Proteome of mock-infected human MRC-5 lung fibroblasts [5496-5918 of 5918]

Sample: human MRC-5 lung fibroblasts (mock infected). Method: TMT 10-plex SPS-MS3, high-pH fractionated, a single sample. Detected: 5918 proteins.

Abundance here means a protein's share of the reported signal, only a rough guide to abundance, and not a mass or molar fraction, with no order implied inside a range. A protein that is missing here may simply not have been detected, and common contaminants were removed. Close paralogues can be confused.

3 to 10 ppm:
  ATP-binding cassette sub-family B member 6 (ABCB6)
  ATP-binding cassette sub-family C member 10 (ABCC10)
  ATP-binding cassette sub-family D member 2 (ABCD2)
  Protein ABHD13 (ABHD13)
  AarF domain-containing protein kinase 1 (ADCK1)
  Adenylate cyclase type 6 (ADCY6)
  Adenylosuccinate synthetase isozyme 1 (ADSS1)
  N(4)-(beta-N-acetylglucosaminyl)-L-asparaginase (AGA)
  1-acyl-sn-glycerol-3-phosphate acyltransferase beta (AGPAT2)
  Transcription factor Gibbin (AHDC1)
  Aryl hydrocarbon receptor (AHR)
  Aldo-keto reductase family 1 member C2 (AKR1C2)
  Aldo-keto reductase family 1 member D1 (AKR1D1)
  Aldehyde dehydrogenase 1A1 (ALDH1A1)
  Alsin (ALS2)
  Anaphase-promoting complex subunit 13 (ANAPC13)
  Angiopoietin-1 (ANGPT1)
  Serine/threonine-protein phosphatase 6 regulatory ankyrin repeat subunit B (ANKRD44)
  Arf-GAP with Rho-GAP domain, ANK repeat and PH domain-containing protein 3 (ARAP3)
  Rho GTPase-activating protein 39 (ARHGAP39)
  AT-rich interactive domain-containing protein 1B (ARID1B)
  AT-rich interactive domain-containing protein 3A (ARID3A)
  AT-rich interactive domain-containing protein 4B (ARID4B)
  ARL14 effector protein (ARL14EP)
  ADP-ribosylation factor-like protein 5A (ARL5A)
  ADP-ribosylation factor-like protein 6-interacting protein 4 (ARL6IP4)
  Protein ARV1 (ARV1)
  Homeobox protein ARX (ARX)
  Ankyrin repeat and SOCS box protein 1 (ASB1)
  Activating transcription factor 7-interacting protein 1 (ATF7IP)
  Cysteine protease ATG4A (ATG4A)
  BBSome complex member BBS4 (BBS4)
  Bcl-2-like protein 1 (BCL2L1)
  B2 bradykinin receptor (BDKRB2)
  Bridge-like lipid transfer protein family member 1 (BLTP1)
  Bridge-like lipid transfer protein family member 3A (BLTP3A)
  Nucleosome-remodeling factor subunit BPTF (BPTF)
  Bromodomain-containing protein 2 (BRD2)
  BTB/POZ domain-containing protein 10 (BTBD10)
  Uncharacterized protein C20orf96 (C20orf96)
  Phospholipid transfer protein C2CD2L (C2CD2L)
  Caspase activity and apoptosis inhibitor 1 (CAAP1)
  CDK5 and ABL1 enzyme substrate 1 (CABLES1)
  Calpain-15 (CAPN15)
  F-actin-capping protein subunit beta (CAPZB)
  Coiled-coil domain-containing protein 102A (CCDC102A)
  Coiled-coil domain-containing protein 127 (CCDC127)
  C-C motif chemokine 2 (CCL2)
  Monocyte differentiation antigen CD14 (CD14)
  Cdc42 effector protein 2 (CDC42EP2)
  Cyclin-dependent kinase 11A (CDK11A)
  Cyclin-dependent kinase 20 (CDK20)
  Centrosome-associated protein CEP250 (CEP250)
  Centrosome-associated protein 350 (CEP350)
  Centrosomal protein of 68 kDa (CEP68)
  Cilia- and flagella-associated protein 298 (CFAP298)
  Cingulin (CGN)
  Small ribosomal subunit protein mS37 (CHCHD1)
  Chromodomain-helicase-DNA-binding protein 9 (CHD9)
  CLIP-associating protein 1 (CLASP1)
  Methylosome subunit pICln (CLNS1A)
  CKLF-like MARVEL transmembrane domain-containing protein 6 (CMTM6)
  Cytochrome c oxidase assembly protein COX20, mitochondrial (COX20)
  Death domain-containing protein CRADD (CRADD)
  Cold shock domain-containing protein C2 (CSDC2)
  Chondroitin sulfate N-acetylgalactosaminyltransferase 1 (CSGALNACT1)
  Casein kinase I isoform alpha (CSNK1A1)
  Casein kinase I isoform epsilon (CSNK1E)
  CTD nuclear envelope phosphatase 1 (CTDNEP1)
  Beta-catenin-interacting protein 1 (CTNNBIP1)
  Cytoplasmic tRNA 2-thiolation protein 1 (CTU1)
  CXXC-type zinc finger protein 1 (CXXC1)
  D-2-hydroxyglutarate dehydrogenase, mitochondrial (D2HGDH)
  Disheveled-associated activator of morphogenesis 1 (DAAM1)
  DDB1- and CUL4-associated factor 10 (DCAF10)
  Discoidin, CUB and LCCL domain-containing protein 1 (DCBLD1)
  DCN1-like protein 5 (DCUN1D5)
  ATP-dependent RNA helicase DDX51 (DDX51)
  Probable ATP-dependent RNA helicase DDX59 (DDX59)
  Dehydrodolichyl diphosphate synthase complex subunit DHDDS (DHDDS)
  Divergent protein kinase domain 2A (DIPK2A)
  DNA methyltransferase 1-associated protein 1 (DMAP1)
  Dynamin-3 (DNM3)
  Protein C-mannosyl-transferase DPY19L3 (DPY19L3)
  Probable E3 ubiquitin-protein ligase DTX2 (DTX2)
  Dual specificity protein phosphatase 10 (DUSP10)
  Dysferlin (DYSF)
  Eukaryotic translation initiation factor 2-alpha kinase 3 (EIF2AK3)
  Eukaryotic translation initiation factor 5A-2 (EIF5A2)
  BRCA2-interacting transcriptional repressor EMSY (EMSY)
  Beta-enolase (ENO3)
  Ectonucleoside triphosphate diphosphohydrolase 4 (ENTPD4)
  Ephrin type-B receptor 3 (EPHB3)
  DNA excision repair protein ERCC-6-like (ERCC6L)
  Epithelial splicing regulatory protein 1 (ESRP1)
  Protein phosphatase EYA3 (EYA3)
  Coagulation factor X (F10)
  Coagulation factor XI (F11)
  Protein FAM171A1 (FAM171A1)
  Membrane protein FAM174A (FAM174A)
  Fanconi anemia group I protein (FANCI)
  Fibulin-2 (FBLN2)
  Fibroblast growth factor 1 (FGF1)
  Fibroblast growth factor receptor 2 (FGFR2)
  Polyphosphoinositide phosphatase (FIG4)
  Formin-like protein 2 (FMNL2)
  Forkhead box protein F1 (FOXF1)
  Protein FRG1 (FRG1)
  FERM and PDZ domain-containing protein 1 (FRMPD1)
  Follistatin-related protein 3 (FSTL3)
  Gamma-aminobutyric acid receptor-associated protein-like 1 (GABARAPL1)
  Ganglioside-induced differentiation-associated protein 1 (GDAP1)
  Lysophospholipase D GDPD1 (GDPD1)
  Gametogenetin-binding protein 2 (GGNBP2)
  Glycoprotein integral membrane protein 1 (GINM1)
  Glucagon-like peptide 1 receptor (GLP1R)
  Glia maturation factor gamma (GMFG)
  Guanine nucleotide-binding protein G(o) subunit alpha (GNAO1)
  Golgi reassembly-stacking protein 1 (GORASP1)
  General transcription factor IIH subunit 3 (GTF2H3)
  HCLS1-associated protein X-1 (HAX1)
  Polyamine deacetylase HDAC10 (HDAC10)
  Hephaestin (HEPH)
  Protein HEXIM1 (HEXIM1)
  Adenosine 5'-monophosphoramidase HINT3 (HINT3)
  HIRA-interacting protein 3 (HIRIP3)
  Transcription factor HIVEP2 (HIVEP2)
  High mobility group protein 20A (HMG20A)
  3-hydroxy-3-methylglutaryl-CoA lyase, cytoplasmic (HMGCLL1)
  Homeobox protein Hox-B5 (HOXB5)
  Homeobox protein Hox-B6 (HOXB6)
  Heparan sulfate glucosamine 3-O-sulfotransferase 6 (HS3ST6)
  Iron-sulfur cluster co-chaperone protein HscB (HSCB)
  11-beta-hydroxysteroid dehydrogenase 1 (HSD11B1)
  Interferon gamma receptor 1 (IFNGR1)
  Intraflagellar transport protein 43 homolog (IFT43)
  Insulin-like growth factor-binding protein 3 (IGFBP3)
  Insulin-like growth factor-binding protein 6 (IGFBP6)
  Integrator complex subunit 8 (INTS8)
  IQCJ-SCHIP1 readthrough transcript protein (IQCJ-SCHIP1)
  Inositol 1,4,5-trisphosphate receptor-interacting protein (ITPRIP)
  Katanin p60 ATPase-containing subunit A1 (KATNA1)
  Lysine-specific demethylase 5C (KDM5C)
  DNA/RNA-binding protein KIN17 (KIN)
  Kelch-like protein 36 (KLHL36)
  tRNA wybutosine-synthesizing protein 4 (LCMT2)
  Ligand-dependent corepressor (LCOR)
  Galectin-related protein (LGALSL)
  Leukemia inhibitory factor receptor (LIFR)
  Leucine-rich repeat and calponin homology domain-containing protein 1 (LRCH1)
  Low-density lipoprotein receptor-related protein 1B (LRP1B)
  Volume-regulated anion channel subunit LRRC8D (LRRC8D)
  Volume-regulated anion channel subunit LRRC8E (LRRC8E)
  Leucine-rich repeat and WD repeat-containing protein 1 (LRWD1)
  LYR motif-containing protein 4 (LYRM4)
  Mitotic spindle assembly checkpoint protein MAD2A (MAD2L1)
  Microtubule-associated protein 1 light chain 3 beta 2 (MAP1LC3B2)
  MAP3K7 C-terminal-like protein (MAP3K7CL)
  Mitogen-activated protein kinase kinase kinase kinase 2 (MAP4K2)
  Ensconsin (MAP7)
  Microtubule-associated protein 9 (MAP9)
  Meiosis regulator and mRNA stability factor 1 (MARF1)
  MAP/microtubule affinity-regulating kinase 4 (MARK4)
  Microtubule-associated serine/threonine-protein kinase 3 (MAST3)
  Malonyl-CoA-acyl carrier protein transacylase, mitochondrial (MCAT)
  Mucolipin-1 (MCOLN1)
  Mediator of RNA polymerase II transcription subunit 12 (MED12)
  Mediator of RNA polymerase II transcription subunit 18 (MED18)
  Mediator of RNA polymerase II transcription subunit 9 (MED9)
  Microfibrillar-associated protein 5 (MFAP5)
  Mitoguardin 2 (MIGA2)
  Microphthalmia-associated transcription factor (MITF)
  E3 ubiquitin-protein ligase makorin-1 (MKRN1)
  Protein AF1q (MLLT11)
  Large ribosomal subunit protein uL10m (MRPL10)
  Myb/SANT-like DNA-binding domain-containing protein 3 (MSANTD3)
  Metallothionein-1X (MT1X)
  Methionyl-tRNA formyltransferase, mitochondrial (MTFMT)
  Unconventional myosin-IXa (MYO9A)
  Neurocalcin-delta (NCALD)
  Protein NDRG4 (NDRG4)
  NADH dehydrogenase [ubiquinone] 1 alpha subcomplex assembly factor 3 (NDUFAF3)
  Arginine-hydroxylase NDUFAF5, mitochondrial (NDUFAF5)
  NF-kappa-B inhibitor-like protein 1 (NFKBIL1)
  NHS-like protein 1 (NHSL1)
  Ninein (NIN)
  NK-tumor recognition protein (NKTR)
  NLR family member X1 (NLRX1)
  H/ACA ribonucleoprotein complex subunit 3 (NOP10)
  28S rRNA (cytosine(4447)-C(5))-methyltransferase (NOP2)
  Neuronal pentraxin-1 (NPTX1)
  Nuclear receptor 2C2-associated protein (NR2C2AP)
  Nurim (NRM)
  Histone-lysine N-methyltransferase NSD3 (NSD3)
  8-oxo-dGDP phosphatase NUDT18 (NUDT18)
  Diphosphoinositol polyphosphate phosphohydrolase 2 (NUDT4)
  Nuclear valosin-containing protein-like (NVL)
  2'-5'-oligoadenylate synthase 3 (OAS3)
  Olfactomedin-like protein 3 (OLFML3)
  Oxidized low-density lipoprotein receptor 1 (OLR1)
  Origin recognition complex subunit 3 (ORC3)
  Oxysterol-binding protein-related protein 6 (OSBPL6)
  tRNA N6-adenosine threonylcarbamoyltransferase, mitochondrial (OSGEPL1)
  Poly(A) polymerase gamma (PAPOLG)
  Protocadherin gamma-B3 (PCDHGB3)
  Platelet-derived growth factor C (PDGFC)
  [Pyruvate dehydrogenase (acetyl-transferring)] kinase isozyme 2, mitochondrial (PDK2)
  E3 ubiquitin-protein ligase PDZRN3 (PDZRN3)
  Peroxisome assembly protein 26 (PEX26)
  Phagosome assembly factor 1 (PHAF1)
  Polyhomeotic-like protein 3 (PHC3)
  5-phosphohydroxy-L-lysine phospho-lyase (PHYKPL)
  E3 SUMO-protein ligase PIAS2 (PIAS2)
  Membrane-associated phosphatidylinositol transfer protein 3 (PITPNM3)
  E3 ubiquitin-protein ligase Praja-1 (PJA1)
  Pleckstrin homology domain-containing family M member 1 (PLEKHM1)
  DNA polymerase epsilon subunit 4 (POLE4)
  DNA polymerase kappa (POLK)
  RING-type E3 ubiquitin-protein ligase PPIL2 (PPIL2)
  Inositol hexakisphosphate and diphosphoinositol-pentakisphosphate kinase 1 (PPIP5K1)
  Probable protein phosphatase 1N (PPM1N)
  Serine/threonine-protein phosphatase PP1-gamma catalytic subunit (PPP1CC)
  Protein regulator of cytokinesis 1 (PRC1)
  PR domain zinc finger protein 2 (PRDM2)
  cGMP-dependent protein kinase 2 (PRKG2)
  Proline and serine-rich protein 2 (PROSER2)
  Exopolyphosphatase PRUNE1 (PRUNE1)
  Protein prune homolog 2 (PRUNE2)
  Proteasome subunit alpha-type 8 (PSMA8)
  Polypyrimidine tract-binding protein 2 (PTBP2)
  Prostaglandin E synthase (PTGES)
  Protein tyrosine phosphatase type IVA 1 (PTP4A1)
  Pseudouridylate synthase 7 homolog (PUS7)
  Pygopus homolog 1 (PYGO1)
  Rab11 family-interacting protein 2 (RAB11FIP2)
  Ras-related protein Rab-27B (RAB27B)
  Ras-related protein Rab-6B (RAB6B)
  Cell cycle checkpoint protein RAD1 (RAD1)
  Ran guanine nucleotide release factor (RANGRF)
  Ribonucleoprotein PTB-binding 2 (RAVER2)
  RNA-binding protein with multiple splicing 2 (RBPMS2)
  Roquin-2 (RC3H2)
  Retinol dehydrogenase 13 (RDH13)
  Replication factor C subunit 1 (RFC1)
  Replication factor C subunit 3 (RFC3)
  Replication factor C subunit 5 (RFC5)
  Man(5)GlcNAc(2)-PP-dolichol translocation protein RFT1 (RFT1)
  RANBP2-like and GRIP domain-containing protein 5/6 (RGPD5)
  Rho-related GTP-binding protein RhoJ (RHOJ)
  Rho-related GTP-binding protein RhoQ (RHOQ)
  E3 ubiquitin-protein ligase RING1 (RING1)
  Rho family-interacting cell polarization regulator 2 (RIPOR2)
  GTP-binding protein Rit1 (RIT1)
  E3 ubiquitin-protein transferase RMND5A (RMND5A)
  Ribonuclease 4 (RNASE4)
  E3 ubiquitin-protein ligase RNF10 (RNF10)
  Protein rogdi homolog (ROGDI)
  Protein fantom (RPGRIP1L)
  Ribose-5-phosphate isomerase (RPIA)
  Ribosomal protein eL42-like (RPL36AL)
  Ribonuclease P protein subunit p38 (RPP38)
  Ras-related GTP-binding protein D (RRAGD)
  Ribosomal RNA processing protein 36 homolog (RRP36)
  Lysine-specific demethylase RSBN1L (RSBN1L)
  Runt-related transcription factor 2 (RUNX2)
  Thialysine N-epsilon-acetyltransferase (SAT2)
  Protein strawberry notch homolog 2 (SBNO2)
  S phase cyclin A-associated protein in the endoplasmic reticulum (SCAPER)
  Lysosome membrane protein 2 (SCARB2)
  Sodium channel and clathrin linker 1 (SCLT1)
  Protein transport protein Sec31B (SEC31B)
  Protein transport protein Sec61 subunit alpha isoform 2 (SEC61A2)
  Semaphorin-7A (SEMA7A)
  Serine incorporator 5 (SERINC5)
  SH2 domain-containing adapter protein B (SHB)
  Short stature homeobox protein 2 (SHOX2)
  SKI family transcriptional corepressor 1 (SKOR1)
  Solute carrier family 15 member 4 (SLC15A4)
  Solute carrier family 23 member 2 (SLC23A2)
  Solute carrier family 35 member C2 (SLC35C2)
  Solute carrier family 35 member G2 (SLC35G2)
  Schlafen family member 11 (SLFN11)
  Pre-mRNA-splicing factor SLU7 (SLU7)
  Structural maintenance of chromosomes protein 6 (SMC6)
  Synaptosomal-associated protein 25 (SNAP25)
  Sorting nexin-11 (SNX11)
  Ankyrin repeat domain-containing protein SOWAHC (SOWAHC)
  Spindlin interactor and repressor of chromatin-binding protein (SPINDOC)
  Calcium-responsive transactivator (SS18L1)
  CMP-N-acetylneuraminate-beta-galactosamide-alpha-2,3-sialyltransferase 2 (ST3GAL2)
  StAR-related lipid transfer protein 9 (STARD9)
  Serine/threonine-protein kinase 17A (STK17A)
  Serine/threonine-protein kinase 38-like (STK38L)
  Syntaxin-17 (STX17)
  Syntaxin-1B (STX1B)
  Transcription initiation factor TFIID subunit 6 (TAF6)
  Transcription initiation factor TFIID subunit 9 (TAF9)
  tRNA (guanosine(18)-2'-O)-methyltransferase TARBP1 (TARBP1)
  Tissue factor pathway inhibitor 2 (TFPI2)
  Trans-Golgi network integral membrane protein 2 (TGOLN2)
  Thrombospondin-4 (THBS4)
  Tyrosine-protein kinase receptor Tie-1 (TIE1)
  Serine/threonine-protein kinase tousled-like 1 (TLK1)
  Transmembrane and coiled-coil domain-containing protein 4 (TMCO4)
  Transmembrane protein 160 (TMEM160)
  Transmembrane protein 248 (TMEM248)
  Membralin (TMEM259)
  Mechanosensitive cation channel TMEM63A (TMEM63A)
  Transmembrane protein 98 (TMEM98)
  Transmembrane protein with metallophosphoesterase domain (TMPPE)
  TNF receptor-associated factor 6 (TRAF6)
  E3 ubiquitin-protein ligase TRIM11 (TRIM11)
  Tripartite motif-containing protein 14 (TRIM14)
  E3 ubiquitin-protein ligase TRIM41 (TRIM41)
  Transient receptor potential cation channel subfamily V member 4 (TRPV4)
  Tetraspanin-3 (TSPAN3)
  18S rRNA aminocarboxypropyltransferase (TSR3)
  U5 small nuclear ribonucleoprotein TSSC4 (TSSC4)
  Terminal uridylyltransferase 4 (TUT4)
  Thioredoxin reductase 3 (TXNRD3)
  Thymidylate synthase (TYMS)
  Ubiquitin-associated domain-containing protein 2 (UBAC2)
  Ubiquitin-conjugating enzyme E2 E3 (UBE2E3)
  Ubiquitin-conjugating enzyme E2 S (UBE2S)
  Ubiquitin domain-containing protein 1 (UBTD1)
  Protein unc-93 homolog B1 (UNC93B1)
  Unhealthy ribosome biogenesis protein 2 homolog (URB2)
  Ubiquitin carboxyl-terminal hydrolase 12 (USP12)
  Ubiquitin carboxyl-terminal hydrolase 20 (USP20)
  Ubiquitin carboxyl-terminal hydrolase 30 (USP30)
  Ubiquitin carboxyl-terminal hydrolase 38 (USP38)
  Vang-like protein 1 (VANGL1)
  Very low-density lipoprotein receptor (VLDLR)
  Pantetheinase (VNN1)
  V-set and transmembrane domain-containing protein 4 (VSTM4)
  von Willebrand factor (VWF)
  WASH complex subunit 2A (WASHC2A)
  WD repeat and HMG-box DNA-binding protein 1 (WDHD1)
  WD repeat, SAM and U-box domain-containing protein 1 (WDSUB1)
  Protein Wnt-2 (WNT2)
  Zinc finger protein 42 homolog (ZFP42)
  Protrudin (ZFYVE27)
  Zinc finger MYM-type protein 2 (ZMYM2)
  Zinc finger protein 322 (ZNF322)
  Zinc finger protein 407 (ZNF407)
  Zinc finger protein 521 (ZNF521)
  Zinc finger protein 579 (ZNF579)
  Zinc finger protein 687 (ZNF687)
  Zinc finger protein 732 (ZNF732)
  Zinc finger protein 787 (ZNF787)
  Zinc finger and SCAN domain-containing protein 18 (ZSCAN18)

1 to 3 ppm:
  Actin, cytoplasmic 2 (ACTG1)
  Actin-related protein 6 (ACTR6)
  A disintegrin and metalloproteinase with thrombospondin motifs 15 (ADAMTS15)
  Ankyrin repeat domain-containing protein 13D (ANKRD13D)
  Apolipoprotein E (APOE)
  Armadillo repeat-containing X-linked protein 4 (ARMCX4)
  Bcl-2-related ovarian killer protein (BOK)
  F-box/WD repeat-containing protein 1A (BTRC)
  Splicing factor C9orf78 (C9orf78)
  Coiled-coil domain-containing protein 85B (CCDC85B)
  G1/S-specific cyclin-D2 (CCND2)
  Chromodomain Y-like protein (CDYL)
  Citron Rho-interacting kinase (CIT)
  Creatine kinase S-type, mitochondrial (CKMT2)
  Atypical kinase COQ8B, mitochondrial (COQ8B)
  CREB-binding protein (CREBBP)
  Macrophage colony-stimulating factor 1 (CSF1)
  Desmin (DES)
  Diacylglycerol kinase epsilon (DGKE)
  2-(3-amino-3-carboxypropyl)histidine synthase subunit 2 (DPH2)
  Ribonuclease 3 (DROSHA)
  Bis(5'-adenosyl)-triphosphatase ENPP4 (ENPP4)
  Protein FAM171B (FAM171B)
  Formin-like protein 1 (FMNL1)
  Tyrosine-protein kinase Fyn (FYN)
  Hereditary hemochromatosis protein (HFE)
  Protein moonraker (KIAA0753)
  Kinesin-like protein KIF3C (KIF3C)
  Plastin-2 (LCP1)
  LETM1 domain-containing protein 1 (LETMD1)
  Protein MMP24OS (MMP24OS)
  NADH-ubiquinone oxidoreductase chain 1 (MT-ND1)
  Mitochondrial amidoxime-reducing component 1 (MTARC1)
  Nucleus accumbens-associated protein 2 (NACC2)
  Nck-associated protein 5-like (NCKAP5L)
  Enhancer of filamentation 1 (NEDD9)
  ORC ubiquitin ligase 1 (OBI1)
  Oxysterol-binding protein-related protein 10 (OSBPL10)
  Protocadherin gamma-A6 (PCDHGA6)
  Pre-mRNA cleavage complex 2 protein Pcf11 (PCF11)
  GPI ethanolamine phosphate transferase 3, catalytic subunit (PIGO)
  Pleckstrin homology domain-containing family F member 1 (PLEKHF1)
  5'-AMP-activated protein kinase catalytic subunit alpha-2 (PRKAA2)
  Pre-mRNA-splicing factor 38A (PRPF38A)
  Proline-rich protein 14 (PRR14)
  Rac GTPase-activating protein 1 (RACGAP1)
  AP-4 complex accessory subunit RUSC2 (RUSC2)
  Reduced folate transporter (SLC19A1)
  SWI/SNF-related matrix-associated actin-dependent regulator of chromatin subfamily D member 1 (SMARCD1)
  Small nuclear ribonucleoprotein F (SNRPF)
  Speckle-type POZ protein (SPOP)
  Rho GTPase-activating protein SYDE2 (SYDE2)
  Synaptogyrin-1 (SYNGR1)
  Protein broad-minded (TBC1D32)
  Transmembrane protein 50B (TMEM50B)
  Trimethyllysine dioxygenase, mitochondrial (TMLHE)
  Transcription intermediary factor 1-alpha (TRIM24)
  Tetratricopeptide repeat protein 19, mitochondrial (TTC19)
  Tubby protein homolog (TUB)
  Vacuolar protein sorting-associated protein 29 (VPS29)
  Serine/threonine-protein kinase VRK3 (VRK3)
  WD and tetratricopeptide repeats protein 1 (WDTC1)
  Serine/threonine-protein kinase WNK4 (WNK4)
  Zinc finger and BTB domain-containing protein 4 (ZBTB4)
  Palmitoyltransferase ZDHHC13 (ZDHHC13)
  Zinc finger HIT domain-containing protein 2 (ZNHIT2)

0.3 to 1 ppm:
  Serine protease HTRA2, mitochondrial (HTRA2)
  Kalirin (KALRN)
  Ras-related protein Rap-2a (RAP2A)
  E3 ubiquitin-protein ligase SH3RF3 (SH3RF3)
  TRPM8 channel-associated factor 2 (TCAF2)
  Tumor protein p53-inducible nuclear protein 2 (TP53INP2)